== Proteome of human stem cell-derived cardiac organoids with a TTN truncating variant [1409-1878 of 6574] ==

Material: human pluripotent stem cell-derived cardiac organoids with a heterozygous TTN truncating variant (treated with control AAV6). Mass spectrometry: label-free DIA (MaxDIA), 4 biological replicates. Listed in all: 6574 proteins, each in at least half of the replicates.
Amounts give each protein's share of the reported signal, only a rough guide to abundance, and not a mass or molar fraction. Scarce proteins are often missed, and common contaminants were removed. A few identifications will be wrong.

1409. MAP3K7	79 ppm
1410. RBCK1	79 ppm
1411. TIMM13	79 ppm
1412. PCIF1	79 ppm
1413. RPL36	79 ppm
1414. GGH	79 ppm
1415. GSS	78 ppm
1416. ATP5MC2/ATP5MC1/ATP5MC3	78 ppm
1417. NUP214	78 ppm
1418. PFDN2	78 ppm
1419. DDAH1	78 ppm
1420. HIGD2A	78 ppm
1421. LYPLAL1	78 ppm
1422. DHTKD1	78 ppm
1423. COA3	78 ppm
1424. HSPB6	78 ppm
1425. FRAS1	77 ppm
1426. EDF1	77 ppm
1427. SEC11A	77 ppm
1428. CORO6	77 ppm
1429. EIF5	77 ppm
1430. ACACA	77 ppm
1431. CPSF7	77 ppm
1432. MTREX	77 ppm
1433. EPDR1	77 ppm
1434. CTPS1	77 ppm
1435. LIMS1	77 ppm
1436. VARS1	77 ppm
1437. ACO1	76 ppm
1438. UBE2I	76 ppm
1439. KIAA2013	76 ppm
1440. THSD4	76 ppm
1441. NAE1	76 ppm
1442. ADSL	76 ppm
1443. TJP1	76 ppm
1444. CNN3	76 ppm
1445. KCTD12	76 ppm
1446. CTSL	76 ppm
1447. PITPNB	76 ppm
1448. XAB2	75 ppm
1449. RBMS2	75 ppm
1450. IGLL5/IGLC1/IGLC3/…	75 ppm
1451. PTMS	75 ppm
1452. MRPS22	75 ppm
1453. SEC22B	75 ppm
1454. MPC2	75 ppm
1455. RALA	75 ppm
1456. MTAP	75 ppm
1457. GPX7	75 ppm
1458. BCKDHA	75 ppm
1459. NOP58	74 ppm
1460. DUSP23	74 ppm
1461. RDH10	74 ppm
1462. NUDC	74 ppm
1463. MAP2K4	74 ppm
1464. NDUFS5	74 ppm
1465. INTS7	74 ppm
1466. CRKL	74 ppm
1467. GALM	74 ppm
1468. ENGASE	74 ppm
1469. MGST1	74 ppm
1470. NUP54	74 ppm
1471. HDHD3	73 ppm
1472. GNAS	73 ppm
1473. PEX1	73 ppm
1474. SLC2A1	73 ppm
1475. IGF2BP2	73 ppm
1476. NAMPT	73 ppm
1477. RMDN1	73 ppm
1478. AEBP1	73 ppm
1479. TSN	73 ppm
1480. MPI	73 ppm
1481. AP2M1	73 ppm
1482. UPF1	73 ppm
1483. PRPF6	73 ppm
1484. PRPF40A	73 ppm
1485. FYN	73 ppm
1486. RPAP1	72 ppm
1487. SNRNP40	72 ppm
1488. MAP2K3	72 ppm
1489. VBP1	72 ppm
1490. ADD1	72 ppm
1491. CPS1	72 ppm
1492. EEF1E1	72 ppm
1493. EIF4B	72 ppm
1494. MAP3K20	72 ppm
1495. ELP1	72 ppm
1496. ADCY5	72 ppm
1497. TSFM	72 ppm
1498. APOO	72 ppm
1499. DHRS11	72 ppm
1500. TAX1BP3	71 ppm
1501. DYRK1A	71 ppm
1502. SNCA	71 ppm
1503. NSFL1C	71 ppm
1504. ZMIZ1/ZMIZ2	71 ppm
1505. MICOS13	71 ppm
1506. KIF23	71 ppm
1507. NCKAP1	71 ppm
1508. FAM3C	71 ppm
1509. MIX23	71 ppm
1510. CCDC88A	71 ppm
1511. FMC1/LUC7L2	70 ppm
1512. TXNRD1	70 ppm
1513. TPR	70 ppm
1514. DHX36	70 ppm
1515. SEPTIN11	70 ppm
1516. CUL3	70 ppm
1517. DPP3	70 ppm
1518. TRIAP1	70 ppm
1519. COL6A2	70 ppm
1520. RBM12	70 ppm
1521. LYPLA2	70 ppm
1522. HPRT1	70 ppm
1523. TXN2	70 ppm
1524. RRAD	70 ppm
1525. CTBP1	69 ppm
1526. EIF2S2	69 ppm
1527. YBX3	69 ppm
1528. PPA2	69 ppm
1529. SDK2	69 ppm
1530. CNP	69 ppm
1531. APMAP	69 ppm
1532. CCAR1	69 ppm
1533. TIMM50	69 ppm
1534. SNX3	69 ppm
1535. SYNC	69 ppm
1536. SYNJ2BP	69 ppm
1537. SHROOM2	69 ppm
1538. ABHD10	69 ppm
1539. SEC61B	69 ppm
1540. CCAR2	68 ppm
1541. ROCK2	68 ppm
1542. COPS5	68 ppm
1543. LGALS3BP	68 ppm
1544. FLII	68 ppm
1545. ROCK1	68 ppm
1546. CNN2	68 ppm
1547. KLC1	68 ppm
1548. EFL1	68 ppm
1549. TMEM65	68 ppm
1550. GLS	68 ppm
1551. UCHL1	68 ppm
1552. STOML2	68 ppm
1553. HMGN3	68 ppm
1554. HAPLN1	68 ppm
1555. ACSF2	68 ppm
1556. MCM5	68 ppm
1557. PRPF31	67 ppm
1558. STX7	67 ppm
1559. NIPSNAP3B	67 ppm
1560. PHF5A	67 ppm
1561. GMPS	67 ppm
1562. COL6A3	67 ppm
1563. PRPF8	67 ppm
1564. EXOC5	67 ppm
1565. TUBA1C	67 ppm
1566. SUGT1	67 ppm
1567. ATP6V1B2	67 ppm
1568. SEPTIN8	67 ppm
1569. HBS1L	66 ppm
1570. EIF2S1	66 ppm
1571. DBT	66 ppm
1572. SLC25A1	66 ppm
1573. ME2	66 ppm
1574. CRAT	66 ppm
1575. ACTR1B	66 ppm
1576. PPHLN1	66 ppm
1577. ABCF1	66 ppm
1578. GIT1	66 ppm
1579. HRAS	66 ppm
1580. BAG5	66 ppm
1581. SEPTIN5	66 ppm
1582. CBX1	66 ppm
1583. PLOD1	66 ppm
1584. RAB32	66 ppm
1585. GGCT	66 ppm
1586. MTIF2	65 ppm
1587. BDH2	65 ppm
1588. CHD4	65 ppm
1589. DPP9	65 ppm
1590. CMAS	65 ppm
1591. SKIC8	65 ppm
1592. FXYD6	65 ppm
1593. NDUFB6	65 ppm
1594. SLC2A3/SLC2A14	65 ppm
1595. SSRP1	65 ppm
1596. TRA2A	65 ppm
1597. CHMP4B	65 ppm
1598. ADRM1	64 ppm
1599. SIN3A	64 ppm
1600. CRABP2	64 ppm
1601. NOP14	64 ppm
1602. GTF2I	64 ppm
1603. MYO1C	64 ppm
1604. UGGT1	64 ppm
1605. NDRG2	64 ppm
1606. COPS8	64 ppm
1607. CNBP	64 ppm
1608. TMF1	64 ppm
1609. DAG1	64 ppm
1610. WDR91	64 ppm
1611. KIF1C	63 ppm
1612. TMEM30A	63 ppm
1613. RFTN1	63 ppm
1614. PLEKHA5	63 ppm
1615. TTLL12	63 ppm
1616. CLGN	63 ppm
1617. COG1	63 ppm
1618. TBCB	63 ppm
1619. SARNP	63 ppm
1620. BMP5	63 ppm
1621. LRRC59	63 ppm
1622. MYOF	63 ppm
1623. MAP7D3	63 ppm
1624. IST1	63 ppm
1625. RECQL	63 ppm
1626. PYROXD2	63 ppm
1627. RPA3	62 ppm
1628. ACADS	62 ppm
1629. CSRP1	62 ppm
1630. NOMO2/NOMO3/NOMO1	62 ppm
1631. PFDN5	62 ppm
1632. CSK	62 ppm
1633. CNPY2	62 ppm
1634. GPC6	62 ppm
1635. SF3A2	62 ppm
1636. NMD3	62 ppm
1637. MYO1B	62 ppm
1638. COPE	62 ppm
1639. PEF1	62 ppm
1640. LETM1	62 ppm
1641. UFM1	62 ppm
1642. AASDHPPT	62 ppm
1643. NAA50	62 ppm
1644. CUL4B	61 ppm
1645. SMC1A	61 ppm
1646. PRPF4	61 ppm
1647. SMARCE1	61 ppm
1648. KLHL13/KLHL9	61 ppm
1649. RAB5B	61 ppm
1650. MAGI1	61 ppm
1651. OSBPL8	61 ppm
1652. ALDH3A2	61 ppm
1653. NT5DC3	61 ppm
1654. ADK	61 ppm
1655. RMND5A	61 ppm
1656. TRMT10C	61 ppm
1657. GPAT3	61 ppm
1658. CAVIN1	61 ppm
1659. NUDCD2	61 ppm
1660. LAMTOR5	61 ppm
1661. IDI1	61 ppm
1662. NAXE	61 ppm
1663. MAF1	61 ppm
1664. PCNP	60 ppm
1665. MOGS	60 ppm
1666. CLTA	60 ppm
1667. CTBP2	60 ppm
1668. SMARCA1	60 ppm
1669. CTNNBL1	60 ppm
1670. ACAA1	60 ppm
1671. PDCL3	60 ppm
1672. HTATSF1	60 ppm
1673. AP2S1	60 ppm
1674. ACTA1	60 ppm
1675. GPX1	60 ppm
1676. PBDC1	60 ppm
1677. HIBCH	60 ppm
1678. RALYL	60 ppm
1679. NEDD1	60 ppm
1680. ABCE1	59 ppm
1681. IPO11	59 ppm
1682. PRRC1	59 ppm
1683. ACAD8	59 ppm
1684. MCTS1	59 ppm
1685. ENO2	59 ppm
1686. VPS26A	59 ppm
1687. SNX6	59 ppm
1688. STAT3	59 ppm
1689. PAPOLA	59 ppm
1690. AKR7A2	59 ppm
1691. EMD	59 ppm
1692. WNT11	59 ppm
1693. ETF1	59 ppm
1694. DSG3	59 ppm
1695. ATXN10	59 ppm
1696. SAP18	59 ppm
1697. LANCL1	59 ppm
1698. SCFD1	59 ppm
1699. WDR77	59 ppm
1700. DNAJB2	59 ppm
1701. CORO7	59 ppm
1702. GMFB	59 ppm
1703. UBE2H	59 ppm
1704. INPP4B	58 ppm
1705. PXN	58 ppm
1706. GNAI3	58 ppm
1707. ALCAM	58 ppm
1708. GRB2	58 ppm
1709. EIF2A	58 ppm
1710. TUBB3	58 ppm
1711. PAXBP1	58 ppm
1712. USP25	58 ppm
1713. MAPRE2	58 ppm
1714. COMT	58 ppm
1715. MMUT	58 ppm
1716. FLAD1	58 ppm
1717. PMPCB	58 ppm
1718. PRKAB2	58 ppm
1719. FBLN2	58 ppm
1720. P3H4	58 ppm
1721. PALM	58 ppm
1722. BCAP31	58 ppm
1723. PFKL	57 ppm
1724. SERPINB1	57 ppm
1725. TSR1	57 ppm
1726. RBM4	57 ppm
1727. TMEM43	57 ppm
1728. LARP1	57 ppm
1729. ZNF207	57 ppm
1730. CFAP20	57 ppm
1731. HMGA1	57 ppm
1732. RHEB	57 ppm
1733. RBM24	57 ppm
1734. OS9	57 ppm
1735. NIT1	57 ppm
1736. HMCN2	57 ppm
1737. SRP68	57 ppm
1738. DPY30	56 ppm
1739. DDX24	56 ppm
1740. AHCYL1/AHCYL2	56 ppm
1741. MRPL24	56 ppm
1742. SART3	56 ppm
1743. RBFOX2	56 ppm
1744. SEPTIN10	56 ppm
1745. NAB2	56 ppm
1746. ASPH	56 ppm
1747. HSPH1	56 ppm
1748. CSRP2	56 ppm
1749. ACAD9	56 ppm
1750. HSPB8	56 ppm
1751. UBLCP1	56 ppm
1752. DHRS7B	56 ppm
1753. ITGB5	56 ppm
1754. GCAT	56 ppm
1755. RAP1A	56 ppm
1756. EIF4G1	55 ppm
1757. ORC5	55 ppm
1758. SYMPK	55 ppm
1759. TBCD	55 ppm
1760. SBDS	55 ppm
1761. MAP4K4	55 ppm
1762. NCBP1	55 ppm
1763. PPP2R3A	55 ppm
1764. COX7A2L	55 ppm
1765. ARID1A	55 ppm
1766. RBBP9	55 ppm
1767. MESD	55 ppm
1768. RNPS1	55 ppm
1769. HACD3	55 ppm
1770. CAMK2B	55 ppm
1771. USP24	55 ppm
1772. PFDN4	55 ppm
1773. ABHD11	55 ppm
1774. COQ10B	55 ppm
1775. SCAMP1	55 ppm
1776. DDAH2	54 ppm
1777. PPIH	54 ppm
1778. MRPL28	54 ppm
1779. DDX19A/DDX19B	54 ppm
1780. PDCD6	54 ppm
1781. MRPS28	54 ppm
1782. ERGIC1	54 ppm
1783. ACAT2	54 ppm
1784. VAMP2	54 ppm
1785. ASNS	54 ppm
1786. POSTN	54 ppm
1787. PPT1	54 ppm
1788. DNAJC7	54 ppm
1789. PLPBP	54 ppm
1790. MRPL49	54 ppm
1791. TIPRL	54 ppm
1792. SAE1	54 ppm
1793. RAB35	54 ppm
1794. CYRIB	54 ppm
1795. REEP5	54 ppm
1796. APOOL	54 ppm
1797. TES	54 ppm
1798. SMC3	53 ppm
1799. ISOC2	53 ppm
1800. PPOX	53 ppm
1801. PGM2	53 ppm
1802. LSM7	53 ppm
1803. AP3B1	53 ppm
1804. MYG1	53 ppm
1805. LLGL2	53 ppm
1806. LSM3	53 ppm
1807. MRPS14	53 ppm
1808. SEC13	53 ppm
1809. NDUFAB1	53 ppm
1810. RBM45	53 ppm
1811. MED12	53 ppm
1812. MRPS35	53 ppm
1813. RDH14	53 ppm
1814. BMP1	53 ppm
1815. SUMO1/SUMO1P1	52 ppm
1816. USP7	52 ppm
1817. RALB	52 ppm
1818. LRRFIP1	52 ppm
1819. USO1	52 ppm
1820. LTA4H	52 ppm
1821. ITPRIP	52 ppm
1822. SLC27A6	52 ppm
1823. TMSB10	52 ppm
1824. IAH1	52 ppm
1825. SPAG9	52 ppm
1826. PFDN1	52 ppm
1827. HCFC1	52 ppm
1828. IPO7	52 ppm
1829. RAB8A	52 ppm
1830. FAM120A	52 ppm
1831. SRSF4	52 ppm
1832. PLCXD3	52 ppm
1833. SYNM	52 ppm
1834. CD99	52 ppm
1835. NLN	52 ppm
1836. METTL26	52 ppm
1837. TBC1D13	51 ppm
1838. SERPINA12	51 ppm
1839. COL12A1	51 ppm
1840. SCO1	51 ppm
1841. RPS4Y1	51 ppm
1842. JPH2	51 ppm
1843. TOMM40	51 ppm
1844. NEK9	51 ppm
1845. SNX18	51 ppm
1846. BCHE	51 ppm
1847. EEFSEC	51 ppm
1848. CDC42BPB	51 ppm
1849. RAB28	51 ppm
1850. TBPL1	51 ppm
1851. COQ9	51 ppm
1852. FECH	51 ppm
1853. ABRAXAS2	51 ppm
1854. NHLRC2	51 ppm
1855. POPDC2	51 ppm
1856. LSM6	51 ppm
1857. FEN1	51 ppm
1858. DNAJB6	51 ppm
1859. SURF4	51 ppm
1860. CHMP5	50 ppm
1861. VPS25	50 ppm
1862. SCLY	50 ppm
1863. OBSL1	50 ppm
1864. PEA15	50 ppm
1865. DBNL	50 ppm
1866. TUBGCP2	50 ppm
1867. SCYL2	50 ppm
1868. SNX2	50 ppm
1869. PNO1	50 ppm
1870. GATM	50 ppm
1871. VWA8	50 ppm
1872. YAP1	50 ppm
1873. TMEM109	50 ppm
1874. CD63	50 ppm
1875. EIF2B3	50 ppm
1876. BLVRA	50 ppm
1877. RCSD1	50 ppm
1878. IPO4	50 ppm